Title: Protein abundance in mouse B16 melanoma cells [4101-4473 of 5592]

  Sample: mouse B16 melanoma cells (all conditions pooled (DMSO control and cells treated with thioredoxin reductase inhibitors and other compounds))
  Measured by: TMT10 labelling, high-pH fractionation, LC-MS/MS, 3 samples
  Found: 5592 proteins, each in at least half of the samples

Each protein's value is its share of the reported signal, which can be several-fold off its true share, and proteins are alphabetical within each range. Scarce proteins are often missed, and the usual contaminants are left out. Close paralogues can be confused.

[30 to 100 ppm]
gene,protein_id
2410002F23Rik,Q3TE80
Abhd5,Q9DBL9
Ada,P03958
Adar,Q99MU3
Agap1,Q8BXK8
Agpat1,O35083
Akirin2,B1AXD8
Alg8,Q6P8H8
Ankrd46,Q8BTZ5
Ankrd52,Q8BTI7
Aplp2,Q06335
App,P12023
Arid1b,E9Q4N7
Ascc2,Q91WR3
Atg12,Q9CQY1
Atg4a,Q8C9S8
Atpaf2,Q91YY4
Atraid,Q6PGD0
B3glct,Q8BHT6
Bag4,Q8CI61
Bbx,Q8VBW5
Bckdha,P50136
Bckdk,O55028
Bcl7a,Q9CXE2
Bid,P70444
Bnip2,Q91VL0
Card19,Q9D1I2
Ccdc12,Q8R344
Ccdc90b,Q8C3X2
Cdhr2,E9Q7P9
Cdkn1b,P46414
Chmp6,P0C0A3
Clec16a,Q80U30
Cnp,P16330
Coq8b,Q566J8
Cpeb4,Q7TN98
Crip1,P63254
Cryl1,Q99KP3
D8Ertd738e,Q8R1F0
Ddah2,Q99LD8
Ddt,O35215
Ddx49,Q4FZF3
Derpc,P0CG14
Dido1,Q8C9B9
Dock6,Q8VDR9
Dpcd,Q8BPA8
Dph6,Q9CQ28
Dvl3,Q61062
Ebp,P70245
Eef1akmt1,Q9CY45
Efcab14,Q6PCQ6
Efcab7,Q8VDY4
Ehmt2,Q9Z148
Eif4e3,Q9DBB5
Emilin1,Q99K41
Ep300,B2RWS6
Fads2,Q9Z0R9
Faim,Q9WUD8
Fam210a,Q8BGY7
Fastkd2,Q922E6
Fbxo44,Q8BK26
Foxo3,Q9WVH4
Foxred1,Q3TQB2
Fundc1,Q9DB70
Gamt,O35969
Gfm2,Q8R2Q4
Golga1,Q9CW79
Golph3l,Q8R088
Gpatch1,Q9DBM1
Grcc10,O35127
Gtpbp10,Q8K013
Gtse1,Q8R080
Gxylt1,Q3UHH8
Hira,Q61666
Hnrnph3,D3YWT1
Homer3,Q99JP6
Hras,Q61411
Ibtk,Q6ZPR6
Impa2,Q91UZ5
Inpp5b,Q8K337
Isy1,Q69ZQ2
Itm2c,Q91VK4
Jagn1,Q5XKN4
Lamtor3,O88653
Leng8,Q8CBY3
Limd1,Q9QXD8
Lrrc20,Q8CI70
Lsm6,P62313
Lyrm2,Q8R033
Mad1l1,Q9WTX8
Map3k2,Q61083
Mapkap1,Q8BKH7
Mapre3,Q6PER3
Mcl1,P97287
Mdp1,Q9D967
Med15,Q924H2
Med18,Q9CZ82
Med25,Q8VCB2
Mgst1,Q91VS7
Minpp1,Q9Z2L6
Mitf,Q08874
Mlf2,Q99KX1
Mocs3,A2BDX3
Morc2a,Q69ZX6
Mpc1,P63030
Mpdu1,Q9R0Q9
Mrm3,Q5ND52
Mrpl33,Q9CQP0
Mrpl51,Q9CPY1
Mrps21,P58059
mt-Nd2,P03893
Mthfr,Q9WU20
Mtmr6,Q8VE11
Myh14,Q6URW6
Naa30,Q8CES0
Naa38,Q9D2U5
Natd1,Q9DBW3
Ndrg4,Q8BTG7
Nectin2,P32507
Ngdn,Q9DB96
Nkap,Q9D0F4
Nop9,Q8BMC4
Npm3,Q9CPP0
Nup43,P59235
Opa3,Q505D7
Orc3,Q9JK30
Oscp1,Q8BHW2
Paat,Q9D2Q3
Pdk1,Q8BFP9
Pecr,Q99MZ7
Pex11b,Q9Z210
Phf2,Q9WTU0
Phka1,P18826
Plcg2,Q8CIH5
Plekho2,Q8K124
Pofut1,Q91ZW2
Ppm1h,Q3UYC0
Pqbp1,Q91VJ5
Prkci,Q62074
Ptpra,P18052
Pum1,Q80U78
Qtrt2,B8ZXI1
Rab13,Q9DD03
Rap1a,P62835
Rap2c,Q8BU31
Rassf1,Q99MK9
Rbck1,Q9WUB0
Rbm6,S4R1W5
Rbx1,P62878
Retreg1,Q8VE91
Retreg3,Q9CQV4
Rfx1,P48377
Rgl2,Q61193
Rnf185,Q91YT2
Rpp38,Q80UU2
Rprd1a,Q8VDS4
Rtn1,Q8K0T0
S100a1,P56565
Scamp4,Q9JKV5
Selenoo,Q9DBC0
Serinc1,Q9QZI8
Sgsh,Q9EQ08
Shcbp1,Q9Z179
Slc25a22,Q9D6M3
Slc30a9,Q5IRJ6
Smg7,Q5RJH6
Snupn,Q80W37
Sox10,Q04888
Spout1,Q3UHX9
Steap3,Q8CI59
Swi5,Q8K3D3
Syvn1,Q9DBY1
Taf10,Q8K0H5
Tango2,P54797
Tarbp2,P97473
Them4,Q3UUI3
Thnsl2,Q80W22
Tmem19,Q91W52
Trim3,Q9R1R2
Trmt10a,Q8C1Z8
Trp53rka,Q5U452
Tsen34,Q8BMZ5
Ttc21b,Q0HA38
Tut1,Q8R3F9
Tut7,Q5BLK4
Ubqln2,Q9QZM0
Uprt,B1AVZ0
Urb2,E9Q7L1
Uros,P51163
Utp23,Q9CX11
Utp25,Q8BTT6
Uvrag,Q8K245
Vamp3,P63024
Vamp4,O70480
Vars2,Q3U2A8
Wdr70,Q3TWF6
Wipi1,Q8R3E3
Xpnpep3,B7ZMP1
Yrdc,Q3U5F4
Zfyve1,Q810J8
Znf593,Q9DB42

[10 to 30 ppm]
gene_name,accession
Adat2,Q6P6J0
Adhfe1,Q8R0N6
Alg1,Q921Q3
Anapc2,Q8BZQ7
Ankfn1,Q8CDJ6
Aox1,O54754
Ap3s1,Q9DCR2
Appl1,Q8K3H0
Atad2b,E9Q166
Atxn7l3b,Q3UD01
Auh,Q9JLZ3
Bace2,Q9JL18
Bak1,O08734
Bcar1,Q61140
Bcl10,Q9Z0H7
Brat1,Q8C3R1
Casd1,Q7TN73
Casz1,Q9CWL2
Ccdc88a,Q5SNZ0
Ccnb2,P30276
Ccny,Q8BGU5
Cdc123,Q8CII2
Cdc42bpa,Q3UU96
Chchd10,Q7TNL9
Ciao3,Q7TMW6
Clcn5,Q9WVD4
Cnot6,Q8K3P5
Cnot8,Q9D8X5
Coil,Q5SU73
Coro2b,Q8BH44
Cpped1,Q8BFS6
Crbn,Q8C7D2
Csnk1e,Q9JMK2
Dag1,Q62165
Dcp1a,Q91YD3
Degs1,O09005
Dennd2a,Q8C4S8
Dennd5a,Q6PAL8
Dennd6a,Q8BH65
Dnajc24,Q91ZF0
Dock11,A2AF47
Dohh,Q99LN9
Dtd1,Q9DD18
Dtnbp1,Q91WZ8
Dym,Q8CHY3
Ecsit,Q9QZH6
Eef1akmt2,Q9D853
Emc6,Q9CQW0
Ercc2,O08811
Erg28,Q9ERY9
Exosc4,Q921I9
Ext2,P70428
Extl2,Q9ES89
Fem1aa/Fem1al,Q9Z2G1
Fkbpl,O35450
Foxk1,P42128
Frs2,Q8C180
Galns,Q571E4
Glmn,Q8BZM1
Gm6793,B2RXM2
Gmeb1,Q9JL60
Gpatch11,Q3UFS4
Gtf2h2,Q9JIB4
Gtpbp8,Q9CY28
Heatr5a,Q5PRF0
Heatr6,Q6P1G0
Hectd3,Q3U487
Hells,Q60848
Hint3,Q9CPS6
Hip1r,Q9JKY5
Ifi30,Q9ESY9
Ifitm3,Q9CQW9
Ift140,E9PY46
Impact,O55091
Impdh1,P50096
Ing4,Q8C0D7
Ino80b,Q99PT3
Iqgap3,F8VQ29
Itfg1,Q99KW9
Jmy,Q9QXM1
Kct2,Q8K201
Kctd9,Q80UN1
Kdm3b,Q6ZPY7
Kdsr,Q6GV12
Kiaa2013,Q91X21
Klhl9/Klhl13,Q6ZPT1
Lgalsl,Q8VED9
Limch1,Q3UH68
Lonp2,Q9DBN5
Lrriq1,Q0P5X1
Med8,Q9D7W5
Mettl1,Q9Z120
Mlana,Q2TA50
Mmaa,Q8C7H1
Mrpl30,Q9D7N6
Msmo1,Q9CRA4
Mtatp8,P03930
Mtmr4,Q91XS1
Mycbp,Q9EQS3
Nars2,Q8BGV0
Ncor2,Q9WU42
Nek1,P51954
Nepro,Q8R2U2
Nfatc2ip,O09130
Nfyb,P63139
Nol7,Q9D7Z3
Nr2c2ap,Q3TV70
Ormdl3,Q9CPZ6
Pals1,Q9JLB2
Pcyox1l,Q8C7K6
Pfkfb2,P70265
Phc3,Q8CHP6
Pign,Q9R1S3
Plcd1,Q8R3B1
Plekha3,Q9ERS4
Pnkd,A0A0R4J1J1
Polr2l,P62876
Ppp1r9a,Q7TN74
Prkce/Prkch,P16054
Ptpn12,P35831
Ptpn14,Q62130
Rab4b,Q91ZR1
Rabif,Q91X96
Rbm45,Q8BHN5
Retreg2,Q6NS82
Rps6ka1,P18653
Rps6kb2,Q9Z1M4
Rttn,Q8R4Y8
Scarb1,Q61009
Scd2/Scd3,P13011
Sdhaf3,Q8BQU3
Selenok,Q9JLJ1
Sema4c,Q64151
Setd1a,E9PYH6
Setdb1,O88974
Sgip1,Q8VD37
Sh3bgrl2,Q8BG73
Slc25a35,Q5SWT3
Slc35e1,Q8CD26
Snx18,Q91ZR2
Stx11,Q9D3G5
Tasor,Q69ZR9
Tcp11l1,Q8BTG3
Tfpi,O54819
Thoc6,Q5U4D9
Timm17b,Q9Z0V7
Timm22,Q9CQ85
Timm8b,P62077
Timp3,P39876
Tmem165,P52875
Tmem192,Q9CXT7
Tmem59,Q9QY73
Tmem97,Q8VD00
Topbp1,Q6ZQF0
Trappc6a,Q78XR0
Trip6,Q9Z1Y4
Tsc22d1,P62500
Tti2,Q8BGV4
Ubn2,Q80WC1
Uimc1,Q5U5Q9
Ulk3,Q3U3Q1
Uxt,Q9WTZ0
Vill,Q91YD6
Vma12,Q5SYH2
Vps13d,B1ART1
Wdr55,Q9CX97
Wdr89,Q9D0R9
Yeats4,Q9CR11
Yipf4,Q8C407
Ypel5,P62700
Zdhhc6,Q9CPV7
Znf22,Q9ERU3